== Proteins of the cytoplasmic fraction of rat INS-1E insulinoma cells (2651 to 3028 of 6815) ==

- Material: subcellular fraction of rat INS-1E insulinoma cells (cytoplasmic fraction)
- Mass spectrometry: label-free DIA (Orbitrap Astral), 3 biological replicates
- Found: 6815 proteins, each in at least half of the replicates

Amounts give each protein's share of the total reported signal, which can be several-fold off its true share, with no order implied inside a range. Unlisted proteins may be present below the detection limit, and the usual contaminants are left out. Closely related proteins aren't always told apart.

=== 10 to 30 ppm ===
{"Symbol": "6430548M08Rikl", "Description": "RIKEN cDNA 6430548M08 gene like"}
{"Symbol": "Actr5", "Description": "Actin-related protein 5"}
{"Symbol": "Ago1", "Description": "Protein argonaute-1"}
{"Symbol": "Ago3", "Description": "Protein argonaute-3"}
{"Symbol": "Akt3", "Description": "non-specific serine/threonine protein kinase"}
{"Symbol": "Aldh1a7", "Description": "Aldehyde dehydrogenase, cytosolic 1"}
{"Symbol": "Alkbh3", "Description": "Alpha-ketoglutarate-dependent dioxygenase alkB homolog 3"}
{"Symbol": "Alkbh6", "Description": "Probable RNA/DNA demethylase ALKBH6"}
{"Symbol": "Alkbh8", "Description": "tRNA (carboxymethyluridine(34)-5-O)-methyltransferase"}
{"Symbol": "Ambra1", "Description": "Activating molecule in BECN1-regulated autophagy protein 1"}
{"Symbol": "Amz2", "Description": "Archaemetzincin-2"}
{"Symbol": "Ank3", "Description": "Ankyrin 3"}
{"Symbol": "Ankrd40", "Description": "Ankyrin repeat domain 40"}
{"Symbol": "Ankrd52", "Description": "Ankyrin repeat domain 52"}
{"Symbol": "Anks4b", "Description": "Ankyrin repeat and sterile alpha motif domain containing 4B"}
{"Symbol": "Ap4b1", "Description": "AP complex subunit beta"}
{"Symbol": "Ap4e1", "Description": "AP-4 complex subunit epsilon"}
{"Symbol": "Appbp2", "Description": "Amyloid protein-binding protein 2"}
{"Symbol": "Arfgap3", "Description": "ADP-ribosylation factor GTPase-activating protein 3"}
{"Symbol": "Arhgef16", "Description": "LOC687105 protein"}
{"Symbol": "Arhgef17", "Description": "Rho guanine nucleotide exchange factor 17"}
{"Symbol": "Arih2", "Description": "E3 ubiquitin-protein ligase ARIH2"}
{"Symbol": "Ascc1", "Description": "Activating signal cointegrator 1 complex subunit 1"}
{"Symbol": "Ascc3", "Description": "Activating signal cointegrator 1 complex subunit 3"}
{"Symbol": "Atg12", "Description": "Ubiquitin-like protein ATG12"}
{"Symbol": "Atg16l2", "Description": "Protein Atg16l2"}
{"Symbol": "Atg2a", "Description": "Autophagy related 2A"}
{"Symbol": "Atg2b", "Description": "Autophagy related 2B"}
{"Symbol": "Atp5pb", "Description": "ATP synthase peripheral stalk subunit b, mitochondrial"}
{"Symbol": "Atxn2", "Description": "Ataxin 2"}
{"Symbol": "Baiap3", "Description": "BAI1-associated protein 3"}
{"Symbol": "Bcl2l1", "Description": "Bcl-2-like protein 1"}
{"Symbol": "Bloc1s5", "Description": "Biogenesis of lysosome-related organelles complex 1 subunit 5"}
{"Symbol": "Bltp3a", "Description": "Bridge-like lipid transfer protein family member 3A"}
{"Symbol": "Bola1", "Description": "BolA-like protein 1"}
{"Symbol": "Brap", "Description": "BRCA1-associated protein"}
{"Symbol": "Bud23", "Description": "18S rRNA (guanine-N(7))-methyltransferase"}
{"Symbol": "C13h2orf76", "Description": "Similar to chromosome 2 open reading frame 76"}
{"Symbol": "C1h19orf12", "Description": "Similar to human chromosome 19 open reading frame 12"}
{"Symbol": "C9h6orf132", "Description": "Similar to human chromosome 6 open reading frame 132"}
{"Symbol": "Camk2g", "Description": "calcium/calmodulin-dependent protein kinase"}
{"Symbol": "Camkk2", "Description": "Calcium/calmodulin-dependent protein kinase kinase 2"}
{"Symbol": "Carnmt1", "Description": "Carnosine N-methyltransferase"}
{"Symbol": "Casp2", "Description": "Caspase-2"}
{"Symbol": "Casp6", "Description": "Caspase-6"}
{"Symbol": "Cat", "Description": "Catalase"}
{"Symbol": "Cc2d1a", "Description": "Coiled-coil and C2 domain-containing protein 1A"}
{"Symbol": "Ccar2", "Description": "Cell cycle and apoptosis regulator 2"}
{"Symbol": "Ccp110", "Description": "Centriolar coiled-coil protein 110"}
{"Symbol": "Cd2bp2", "Description": "CD2 antigen cytoplasmic tail-binding protein 2"}
{"Symbol": "Cdc42bpa", "Description": "Serine/threonine-protein kinase MRCK alpha"}
{"Symbol": "Cdk7", "Description": "Cyclin-dependent kinase 7"}
{"Symbol": "Cdkl5", "Description": "Cyclin-dependent kinase-like 5"}
{"Symbol": "Celf3", "Description": "CUGBP Elav-like family member 3"}
{"Symbol": "Cenpf", "Description": "Centromere protein F"}
{"Symbol": "Chek2", "Description": "Serine/threonine-protein kinase Chk2"}
{"Symbol": "Chrac1", "Description": "Chromatin accessibility complex subunit 1"}
{"Symbol": "Ciao3", "Description": "Cytosolic iron-sulfur assembly component 3"}
{"Symbol": "Cmss1", "Description": "Protein CMSS1"}
{"Symbol": "Cnot2", "Description": "CCR4-NOT transcription complex, subunit 2"}
{"Symbol": "Cnot3", "Description": "CCR4-NOT transcription complex, subunit 3"}
{"Symbol": "Cobl", "Description": "Cordon-bleu WH2 repeat protein"}
{"Symbol": "Cog1", "Description": "Conserved oligomeric Golgi complex subunit 1"}
{"Symbol": "Cog3", "Description": "Conserved oligomeric Golgi complex subunit 3"}
{"Symbol": "Cog4", "Description": "Conserved oligomeric Golgi complex subunit 4"}
{"Symbol": "Cpsf3", "Description": "Cleavage and polyadenylation specificity factor subunit 3"}
{"Symbol": "Crtc3", "Description": "CREB regulated transcription coactivator 3"}
{"Symbol": "Cst6", "Description": "Cystatin E/M"}
{"Symbol": "Cstf2", "Description": "Cleavage stimulation factor subunit 2"}
{"Symbol": "Cstf2t", "Description": "Cleavage stimulation factor subunit 2, tau variant"}
{"Symbol": "Ctnnbl1", "Description": "Beta-catenin-like protein 1"}
{"Symbol": "Ctnnd1", "Description": "Catenin delta 1"}
{"Symbol": "Ctnnd2", "Description": "Catenin delta 2"}
{"Symbol": "Ctsa", "Description": "Carboxypeptidase"}
{"Symbol": "Ctu2", "Description": "Cytoplasmic tRNA 2-thiolation protein 2"}
{"Symbol": "Cwc27", "Description": "Spliceosome-associated protein CWC27 homolog"}
{"Symbol": "Cyld", "Description": "Ubiquitin carboxyl-terminal hydrolase CYLD"}
{"Symbol": "Dbr1", "Description": "Lariat debranching enzyme"}
{"Symbol": "Ddx42", "Description": "ATP-dependent RNA helicase DDX42"}
{"Symbol": "Dek", "Description": "Protein DEK"}
{"Symbol": "Dgkd", "Description": "Diacylglycerol kinase"}
{"Symbol": "Dhx30", "Description": "ATP-dependent RNA helicase DHX30"}
{"Symbol": "Dicer1", "Description": "ribonuclease III"}
{"Symbol": "Dlgap4", "Description": "DLG associated protein 4"}
{"Symbol": "Dnajc24", "Description": "DnaJ homolog subfamily C member 24"}
{"Symbol": "Dock5", "Description": "Dedicator of cytokinesis 5"}
{"Symbol": "Dock8", "Description": "Dedicator of cytokinesis 8"}
{"Symbol": "Dop1a", "Description": "DOP1 leucine zipper like protein A"}
{"Symbol": "Dph7", "Description": "Diphthine methyltransferase"}
{"Symbol": "Dpp8", "Description": "dipeptidyl-peptidase IV"}
{"Symbol": "Dtd2", "Description": "D-aminoacyl-tRNA deacylase 2"}
{"Symbol": "Dtnbp1", "Description": "Dysbindin"}
{"Symbol": "Dzank1", "Description": "Double zinc ribbon and ankyrin repeat-containing protein 1"}
{"Symbol": "Ears2", "Description": "Nondiscriminating glutamyl-tRNA synthetase EARS2, mitochondrial"}
{"Symbol": "Eef1akmt4", "Description": "EEF1A lysine methyltransferase 4"}
{"Symbol": "Eeig1", "Description": "Estrogen-induced osteoclastogenesis regulator 1"}
{"Symbol": "Eif2ak4", "Description": "eIF-2-alpha kinase GCN2"}
{"Symbol": "Eif2d", "Description": "Eukaryotic translation initiation factor 2D"}
{"Symbol": "Eif4e2", "Description": "Cholinergic receptor nicotinic gamma subunit"}
{"Symbol": "Elmo2", "Description": "Engulfment and cell motility 2"}
{"Symbol": "Elp6", "Description": "Elongator complex protein 6"}
{"Symbol": "Emilin1", "Description": "Elastin microfibril interfacer 1"}
{"Symbol": "Eml4", "Description": "Echinoderm microtubule-associated protein-like 4"}
{"Symbol": "Epb41l3", "Description": "Erythrocyte membrane protein band 4.1-like 3"}
{"Symbol": "Ephx2", "Description": "Bifunctional epoxide hydrolase 2"}
{"Symbol": "Eps15", "Description": "Epidermal growth factor receptor pathway substrate 15"}
{"Symbol": "Erp44", "Description": "Endoplasmic reticulum protein 44"}
{"Symbol": "Etl4", "Description": "Enhancer trap locus 4"}
{"Symbol": "Eya3", "Description": "Eyes absent homolog"}
{"Symbol": "Faap100", "Description": "FA core complex associated protein 100"}
{"Symbol": "Fam20c", "Description": "FAM20C"}
{"Symbol": "Fam53a", "Description": "Fam53a protein"}
{"Symbol": "Fancd2", "Description": "Fanconi anemia group D2 protein homolog"}
{"Symbol": "Fbh1", "Description": "DNA 3'-5' helicase"}
{"Symbol": "Fbxl3", "Description": "F-box and leucine-rich repeat protein 3"}
{"Symbol": "Fkbp15", "Description": "peptidylprolyl isomerase"}
{"Symbol": "Fmr1", "Description": "Fragile X messenger ribonucleoprotein 1"}
{"Symbol": "Foxo1", "Description": "Forkhead box protein O1"}
{"Symbol": "Fra10ac1", "Description": "FRA10A associated CGG repeat 1"}
{"Symbol": "Frk", "Description": "Tyrosine-protein kinase FRK"}
{"Symbol": "Fsd1", "Description": "Fibronectin type III and SPRY domain-containing protein 1"}
{"Symbol": "Fus", "Description": "Fus RNA binding protein"}
{"Symbol": "Fv1", "Description": "Friend virus susceptibility 1"}
{"Symbol": "Ganc", "Description": "Glucosidase, alpha"}
{"Symbol": "Gda", "Description": "Guanine deaminase"}
{"Symbol": "Glcci1", "Description": "Glucocorticoid-induced transcript 1 protein"}
{"Symbol": "Gmip", "Description": "Gem-interacting protein"}
{"Symbol": "Gmpr2", "Description": "GMP reductase"}
{"Symbol": "Gnai2", "Description": "Guanine nucleotide-binding protein G(i) subunit alpha-2"}
{"Symbol": "Gnaq", "Description": "Guanine nucleotide-binding protein subunit alpha"}
{"Symbol": "Golga4", "Description": "Golgin A4"}
{"Symbol": "Gpatch11", "Description": "G patch domain-containing protein 11"}
{"Symbol": "Gpn3", "Description": "GPN-loop GTPase 3"}
{"Symbol": "Grk3", "Description": "G protein-coupled receptor kinase"}
{"Symbol": "Grsf1", "Description": "G-rich sequence factor 1"}
{"Symbol": "Grwd1", "Description": "Glutamate-rich WD repeat-containing protein 1"}
{"Symbol": "Gse1", "Description": "Gse1 coiled-coil protein"}
{"Symbol": "Gtf2a1", "Description": "Transcription initiation factor IIA subunit 1"}
{"Symbol": "Gtf2b", "Description": "Transcription initiation factor IIB"}
{"Symbol": "Gtf3c4", "Description": "General transcription factor IIIC subunit 4"}
{"Symbol": "Hddc3", "Description": "Guanosine-3',5'-bis(diphosphate) 3'-pyrophosphohydrolase MESH1"}
{"Symbol": "Hebp2", "Description": "Heme-binding protein 2"}
{"Symbol": "Hecw2", "Description": "HECT-type E3 ubiquitin transferase"}
{"Symbol": "Herc2", "Description": "E3 ubiquitin-protein ligase HERC2"}
{"Symbol": "Hmbs", "Description": "Porphobilinogen deaminase"}
{"Symbol": "Hook2", "Description": "Hook microtubule-tethering protein 2"}
{"Symbol": "Hpca", "Description": "Neuron-specific calcium-binding protein hippocalcin"}
{"Symbol": "Htatip2", "Description": "Protein HTATIP2"}
{"Symbol": "Iapp", "Description": "Islet amyloid polypeptide"}
{"Symbol": "Iffo1", "Description": "Intermediate filament family orphan 1"}
{"Symbol": "Iffo2", "Description": "Intermediate filament family orphan 2"}
{"Symbol": "Ift27", "Description": "Intraflagellar transport 27"}
{"Symbol": "Ints7", "Description": "Integrator complex subunit 7"}
{"Symbol": "Ipo13", "Description": "Importin-13"}
{"Symbol": "Iqgap3", "Description": "IQ motif containing GTPase activating protein 3"}
{"Symbol": "Irf2bp2", "Description": "Interferon regulatory factor 2 binding protein 2"}
{"Symbol": "Iscu", "Description": "Iron-sulfur cluster assembly enzyme ISCU"}
{"Symbol": "Itln1", "Description": "Intelectin 1"}
{"Symbol": "Itpkb", "Description": "Inositol-trisphosphate 3-kinase B"}
{"Symbol": "Kalrn", "Description": "Kalirin"}
{"Symbol": "Kctd10", "Description": "BTB/POZ domain-containing adapter for CUL3-mediated RhoA degradation protein 3"}
{"Symbol": "Kctd16", "Description": "Potassium channel tetramerization domain containing 16"}
{"Symbol": "Kdm3a", "Description": "Lysine-specific demethylase"}
{"Symbol": "Kdm8", "Description": "JmjC domain-containing protein 5"}
{"Symbol": "Kif12", "Description": "Kinesin-like protein"}
{"Symbol": "Kif2a", "Description": "Kinesin-like protein"}
{"Symbol": "Kif4a", "Description": "Kinesin family member 4A"}
{"Symbol": "Kifc3", "Description": "Kinesin-like protein"}
{"Symbol": "Klhdc10", "Description": "Kelch domain-containing protein 10"}
{"Symbol": "Klhdc4", "Description": "Kelch domain containing 4"}
{"Symbol": "Klhl24", "Description": "Kelch-like protein 24"}
{"Symbol": "Klhl3", "Description": "Kelch-like protein 3"}
{"Symbol": "Kmt2c", "Description": "[histone H3]-lysine(4) N-methyltransferase"}
{"Symbol": "Kpna1", "Description": "Importin subunit alpha-5"}
{"Symbol": "Krit1", "Description": "Krev interaction trapped protein 1"}
{"Symbol": "Krt7", "Description": "Keratin, type II cytoskeletal 7"}
{"Symbol": "Larp4", "Description": "La ribonucleoprotein 4"}
{"Symbol": "Lats1", "Description": "non-specific serine/threonine protein kinase"}
{"Symbol": "Lgalsl", "Description": "Galectin"}
{"Symbol": "Lipe", "Description": "Hormone-sensitive lipase"}
{"Symbol": "Lrrc41", "Description": "Leucine-rich repeat-containing protein 41"}
{"Symbol": "Lrrc46", "Description": "Leucine-rich repeat-containing protein 46"}
{"Symbol": "Lzic", "Description": "Protein LZIC"}
{"Symbol": "Map3k2", "Description": "mitogen-activated protein kinase kinase kinase"}
{"Symbol": "Map4k2", "Description": "Mitogen-activated protein kinase kinase kinase kinase"}
{"Symbol": "Mapk8ip3", "Description": "Mitogen-activated protein kinase 8 interacting protein 3"}
{"Symbol": "Mark4", "Description": "MAP/microtubule affinity-regulating kinase 4"}
{"Symbol": "Mea1", "Description": "Male-enhanced antigen 1"}
{"Symbol": "Med23", "Description": "Mediator of RNA polymerase II transcription subunit 23"}
{"Symbol": "Mettl27", "Description": "Methyltransferase like 27"}
{"Symbol": "Mettl5", "Description": "Methyltransferase-like protein 5"}
{"Symbol": "Mgmt", "Description": "Methylated-DNA--protein-cysteine methyltransferase"}
{"Symbol": "Mief1", "Description": "Mitochondrial dynamics protein MID51"}
{"Symbol": "Mitd1", "Description": "MIT domain-containing protein 1"}
{"Symbol": "Mkln1", "Description": "Muskelin"}
{"Symbol": "Mlkl", "Description": "Mixed lineage kinase domain-like protein"}
{"Symbol": "Mlst8", "Description": "Target of rapamycin complex subunit LST8"}
{"Symbol": "Moap1", "Description": "Modulator of apoptosis 1"}
{"Symbol": "Mon1b", "Description": "Vacuolar fusion protein MON1 homolog"}
{"Symbol": "Msi1", "Description": "RNA-binding protein Musashi homolog 1"}
{"Symbol": "Msn", "Description": "Moesin"}
{"Symbol": "Msto1", "Description": "Protein misato homolog 1"}
{"Symbol": "Mthfr", "Description": "Methylenetetrahydrofolate reductase"}
{"Symbol": "Mtmr1", "Description": "phosphatidylinositol-3,5-bisphosphate 3-phosphatase"}
{"Symbol": "Mtss1", "Description": "MTSS I-BAR domain containing 1"}
{"Symbol": "Mylk", "Description": "Myosin light chain kinase, smooth muscle"}
{"Symbol": "Myo18a", "Description": "Myosin XVIIIa"}
{"Symbol": "Myo5b", "Description": "Unconventional myosin-Vb"}
{"Symbol": "Naa35", "Description": "N-alpha-acetyltransferase 35, NatC auxiliary subunit"}
{"Symbol": "Nab1", "Description": "NGFI-A-binding protein 1"}
{"Symbol": "Napa", "Description": "Alpha-soluble NSF attachment protein"}
{"Symbol": "Ncor2", "Description": "Nuclear receptor co-repressor 2"}
{"Symbol": "Ndc80", "Description": "Kinetochore protein NDC80"}
{"Symbol": "Nebl", "Description": "Lasp-2"}
{"Symbol": "Nedd1", "Description": "NEDD1 gamma-tubulin ring complex targeting factor"}
{"Symbol": "Nelfb", "Description": "Negative elongation factor complex member B"}
{"Symbol": "Nelfcd", "Description": "Negative elongation factor complex member C/D"}
{"Symbol": "Nemf", "Description": "Ribosome quality control complex subunit NEMF"}
{"Symbol": "Nfkbib", "Description": "NF-kappa-B inhibitor beta"}
{"Symbol": "Nfyc", "Description": "Nuclear transcription factor Y subunit gamma"}
{"Symbol": "Niban1", "Description": "Protein Niban 1"}
{"Symbol": "Nktr", "Description": "peptidylprolyl isomerase"}
{"Symbol": "Nlrp1a", "Description": "NACHT, LRR and PYD domains-containing protein 1a allele 1"}
{"Symbol": "Nmd3", "Description": "60S ribosomal export protein NMD3"}
{"Symbol": "Nme3", "Description": "Nucleoside diphosphate kinase"}
{"Symbol": "Nmi", "Description": "N-myc (and STAT) interactor"}
{"Symbol": "Nova2", "Description": "NOVA alternative splicing regulator 2"}
{"Symbol": "Nrbp2", "Description": "Nuclear receptor-binding protein 2"}
{"Symbol": "Nucb1", "Description": "Nucleobindin-1"}
{"Symbol": "Nudt1", "Description": "Oxidized purine nucleoside triphosphate hydrolase"}
{"Symbol": "Nup188", "Description": "Nucleoporin NUP188"}
{"Symbol": "Nup54", "Description": "Nuclear pore complex protein Nup54"}
{"Symbol": "Oard1", "Description": "O-acyl-ADP-ribose deacylase 1"}
{"Symbol": "Osbpl11", "Description": "Oxysterol-binding protein"}
{"Symbol": "Otud7b", "Description": "ubiquitinyl hydrolase 1"}
{"Symbol": "Padi2", "Description": "Protein-arginine deiminase type-2"}
{"Symbol": "Paox", "Description": "Polyamine oxidase"}
{"Symbol": "Parp4", "Description": "Poly [ADP-ribose] polymerase"}
{"Symbol": "Pcif1", "Description": "Phosphorylated CTD interacting factor 1"}
{"Symbol": "Pcm1", "Description": "Pericentriolar material 1"}
{"Symbol": "Pcmtd1", "Description": "Protein-L-isoaspartate O-methyltransferase domain-containing protein 1"}
{"Symbol": "Pcnt", "Description": "Pericentrin"}
{"Symbol": "Pcp4l1", "Description": "Purkinje cell protein 4-like 1"}
{"Symbol": "Pdcl", "Description": "Phosducin-like protein"}
{"Symbol": "Pdrg1", "Description": "p53 and DNA damage-regulated protein 1"}
{"Symbol": "Peg3", "Description": "Paternally-expressed gene 3 protein"}
{"Symbol": "Phlpp1", "Description": "PH domain leucine-rich repeat protein phosphatase 1"}
{"Symbol": "Pik3c3", "Description": "Phosphatidylinositol 3-kinase catalytic subunit type 3"}
{"Symbol": "Pja1", "Description": "RING-type E3 ubiquitin transferase"}
{"Symbol": "Pld3", "Description": "5'-3' exonuclease PLD3"}
{"Symbol": "Plekhf2", "Description": "Pleckstrin homology domain-containing family F member 2"}
{"Symbol": "Pmm1", "Description": "Phosphomannomutase"}
{"Symbol": "Poglut3", "Description": "Protein O-glucosyltransferase 3"}
{"Symbol": "Pole", "Description": "DNA polymerase epsilon catalytic subunit"}
{"Symbol": "Poli", "Description": "DNA polymerase iota"}
{"Symbol": "Polr2g", "Description": "DNA-directed RNA polymerase II subunit RPB7"}
{"Symbol": "Polr3e", "Description": "RNA polymerase III subunit E"}
{"Symbol": "Ppie", "Description": "peptidylprolyl isomerase"}
{"Symbol": "Ppm1h", "Description": "Protein phosphatase 1H"}
{"Symbol": "Ppp1r11", "Description": "E3 ubiquitin-protein ligase PPP1R11"}
{"Symbol": "Ppp1r12c", "Description": "Protein phosphatase 1 regulatory subunit"}
{"Symbol": "Ppp1r13b", "Description": "Protein phosphatase 1, regulatory subunit 13B"}
{"Symbol": "Ppp4r2", "Description": "Protein phosphatase 4, regulatory subunit 2"}
{"Symbol": "Prkce", "Description": "Protein kinase C"}
{"Symbol": "Prkcsh", "Description": "Glucosidase 2 subunit beta"}
{"Symbol": "Prkrip1", "Description": "PRKR interacting protein 1"}
{"Symbol": "Prpf4", "Description": "U4/U6 small nuclear ribonucleoprotein Prp4"}
{"Symbol": "Prrc2a", "Description": "Proline-rich coiled-coil 2A"}
{"Symbol": "Psmb9", "Description": "Proteasome subunit beta"}
{"Symbol": "Psme3ip1", "Description": "Proteasome activator subunit 3 interacting protein 1"}
{"Symbol": "Ptbp3", "Description": "Polypyrimidine tract-binding protein 3"}
{"Symbol": "Pter", "Description": "N-acetyltaurine hydrolase"}
{"Symbol": "Ptp4a2", "Description": "Protein tyrosine phosphatase type IVA 2"}
{"Symbol": "Pum1", "Description": "Pumilio homolog 1"}
{"Symbol": "Pus1", "Description": "Pseudouridylate synthase 1 homolog"}
{"Symbol": "Qki", "Description": "KH domain-containing RNA-binding protein QKI"}
{"Symbol": "Qtrt2", "Description": "Queuine tRNA-ribosyltransferase accessory subunit 2"}
{"Symbol": "Rab9a", "Description": "Ras-related protein Rab-9A"}
{"Symbol": "Rad23a", "Description": "UV excision repair protein RAD23"}
{"Symbol": "Ralbp1", "Description": "RalA-binding protein 1"}
{"Symbol": "Rcc1", "Description": "Regulator of chromosome condensation 1"}
{"Symbol": "Reps2", "Description": "RALBP1 associated Eps domain containing 2"}
{"Symbol": "Rfc2", "Description": "Replication factor C subunit 2"}
{"Symbol": "Rfc3", "Description": "Replication factor C subunit 3"}
{"Symbol": "Rfc4", "Description": "Replication factor C subunit 4"}
{"Symbol": "Rictor", "Description": "RPTOR independent companion of MTOR, complex 2"}
{"Symbol": "Riox2", "Description": "Ribosomal oxygenase 2"}
{"Symbol": "Ripor1", "Description": "RHO family interacting cell polarization regulator 1"}
{"Symbol": "Rnasek", "Description": "BPTF-associated chromatin complex component 1"}
{"Symbol": "Rnf213", "Description": "Ring finger protein 213"}
{"Symbol": "Rnf40", "Description": "E3 ubiquitin-protein ligase BRE1B"}
{"Symbol": "Rngtt", "Description": "mRNA-capping enzyme"}
{"Symbol": "Rpp30", "Description": "Ribonuclease P/MRP subunit p30"}
{"Symbol": "Rps6kb2", "Description": "non-specific serine/threonine protein kinase"}
{"Symbol": "Rtn3", "Description": "Reticulon-3"}
{"Symbol": "Sacs", "Description": "Sacsin molecular chaperone"}
{"Symbol": "Scaf8", "Description": "SR-related CTD-associated factor 8"}
{"Symbol": "Sec23a", "Description": "Protein transport protein SEC23"}
{"Symbol": "Setd6", "Description": "N-lysine methyltransferase SETD6"}
{"Symbol": "Sf3b1", "Description": "Splicing factor 3B subunit 1"}
{"Symbol": "Sgtb", "Description": "Small glutamine-rich tetratricopeptide repeat-containing protein beta"}
{"Symbol": "Shank2", "Description": "SH3 and multiple ankyrin repeat domains 2"}
{"Symbol": "Shfl", "Description": "Shiftless antiviral inhibitor of ribosomal frameshifting"}
{"Symbol": "Sipa1", "Description": "Signal-induced proliferation-associated protein 1"}
{"Symbol": "Smc1a", "Description": "Structural maintenance of chromosomes protein"}
{"Symbol": "Smc3", "Description": "Structural maintenance of chromosomes protein"}
{"Symbol": "Smug1", "Description": "Single-strand selective monofunctional uracil-DNA glycosylase"}
{"Symbol": "Snx29", "Description": "Sorting nexin 29"}
{"Symbol": "Sod2", "Description": "Superoxide dismutase [Mn], mitochondrial"}
{"Symbol": "Sorbs1", "Description": "Sorbin and SH3 domain containing 1"}
{"Symbol": "Sorl1", "Description": "Sortilin-related receptor"}
{"Symbol": "Spata20", "Description": "Spermatogenesis-associated protein 20"}
{"Symbol": "Sphk2", "Description": "sphingosine kinase"}
{"Symbol": "Ssrp1", "Description": "FACT complex subunit SSRP1"}
{"Symbol": "Ssu72", "Description": "RNA polymerase II subunit A C-terminal domain phosphatase SSU72"}
{"Symbol": "Stx17", "Description": "Syntaxin-17"}
{"Symbol": "Stx7", "Description": "Syntaxin-7"}
{"Symbol": "Supt4h1", "Description": "SPT4 homolog, DSIF elongation factor subunit"}
{"Symbol": "Supt6h", "Description": "Transcription elongation factor SPT6"}
{"Symbol": "Syk", "Description": "Tyrosine-protein kinase SYK"}
{"Symbol": "Synrg", "Description": "Synergin gamma"}
{"Symbol": "Taok1", "Description": "non-specific serine/threonine protein kinase"}
{"Symbol": "Tatdn1", "Description": "Deoxyribonuclease TATDN1"}
{"Symbol": "Tbc1d22b", "Description": "TBC domain-containing protein"}
{"Symbol": "Tcaf1", "Description": "TRPM8 channel-associated factor 1"}
{"Symbol": "Tcerg1", "Description": "Transcription elongation regulator 1"}
{"Symbol": "Tcp11l1", "Description": "T-complex 11 like 1"}
{"Symbol": "Tdp2", "Description": "Tyrosyl-DNA phosphodiesterase 2"}
{"Symbol": "Tfeb", "Description": "Transcription factor EB"}
{"Symbol": "Tgm2", "Description": "Protein-glutamine gamma-glutamyltransferase 2"}
{"Symbol": "Thoc3", "Description": "THO complex subunit 3"}
{"Symbol": "Thtpa", "Description": "Thiamine-triphosphatase"}
{"Symbol": "Tom1l1", "Description": "TOM1-like protein 1"}
{"Symbol": "Traf3", "Description": "TNF receptor-associated factor"}
{"Symbol": "Trafd1", "Description": "TRAF-type zinc finger domain-containing protein 1"}
{"Symbol": "Trappc6b", "Description": "Trafficking protein particle complex subunit 6B"}
{"Symbol": "Tsc1", "Description": "Hamartin"}
{"Symbol": "Tsen15", "Description": "tRNA-splicing endonuclease subunit SEN15"}
{"Symbol": "Ttc21b", "Description": "Tetratricopeptide repeat domain 21B"}
{"Symbol": "Ttc39c", "Description": "Tetratricopeptide repeat domain 39C"}
{"Symbol": "Tubgcp3", "Description": "Tubulin gamma complex component 3"}
{"Symbol": "Twf2", "Description": "Twinfilin actin-binding protein 2"}
{"Symbol": "Tyms", "Description": "Thymidylate synthase"}
{"Symbol": "Uba7", "Description": "Ubiquitin-like modifier activating enzyme 7"}
{"Symbol": "Ubap1", "Description": "Ubiquitin-associated protein 1"}
{"Symbol": "Ube2a", "Description": "Ubiquitin-conjugating enzyme E2A"}
{"Symbol": "Ube2q2l", "Description": "Ubiquitin-conjugating enzyme E2Q family member 2-like"}
{"Symbol": "Ubxn2b", "Description": "UBX domain-containing protein 2B"}
{"Symbol": "Ubxn6", "Description": "UBX domain protein 6"}
{"Symbol": "Ubxn7", "Description": "UBX domain-containing protein 7"}
{"Symbol": "Ufl1", "Description": "E3 UFM1-protein ligase 1"}
{"Symbol": "Ufsp2", "Description": "Ufm1-specific protease 2"}
{"Symbol": "Upf2", "Description": "Regulator of nonsense transcripts 2"}
{"Symbol": "Uri1", "Description": "Protein NNX3"}
{"Symbol": "Usp10", "Description": "Ubiquitin carboxyl-terminal hydrolase 10"}
{"Symbol": "Usp40", "Description": "Ubiquitin carboxyl-terminal hydrolase 40"}
{"Symbol": "Utrn", "Description": "Utrophin"}
{"Symbol": "Vps33a", "Description": "Vacuolar protein sorting-associated protein 33A"}
{"Symbol": "Vrk1", "Description": "non-specific serine/threonine protein kinase"}
{"Symbol": "Vwa5a", "Description": "von Willebrand factor A domain-containing protein 5A"}
{"Symbol": "Wasf2", "Description": "Wiskott-Aldrich syndrome protein family member"}
{"Symbol": "Washc3", "Description": "WASH complex subunit 3"}
{"Symbol": "Washc5", "Description": "WASH complex subunit 5"}
{"Symbol": "Wdr12", "Description": "Ribosome biogenesis protein WDR12"}
{"Symbol": "Wdr70", "Description": "WD repeat-containing protein 70"}
{"Symbol": "Wfikkn1", "Description": "WAP, follistatin/kazal, immunoglobulin, kunitz and netrin domain containing 1"}
{"Symbol": "Xpo4", "Description": "Exportin-4"}
{"Symbol": "Xrn2", "Description": "5'-3' exoribonuclease"}
{"Symbol": "Xylb", "Description": "Xylulose kinase"}
{"Symbol": "Ythdc2", "Description": "3'-5' RNA helicase YTHDC2"}
{"Symbol": "Yy1", "Description": "Transcription factor YY2"}
{"Symbol": "Zc2hc1a", "Description": "Zinc finger C2HC domain-containing protein 1A"}
{"Symbol": "Zcchc8", "Description": "Zinc finger CCHC domain-containing protein 8"}
{"Symbol": "Zfp787", "Description": "Zinc finger protein 787"}
{"Symbol": "Zfp91", "Description": "E3 ubiquitin-protein ligase ZFP91"}
{"Symbol": "Zfyve19", "Description": "Zinc finger FYVE-type containing 19"}
{"Symbol": "Zhx3", "Description": "Zinc fingers and homeoboxes protein 3"}
{"Symbol": "Znfx1", "Description": "Zinc finger, NFX1-type containing 1"}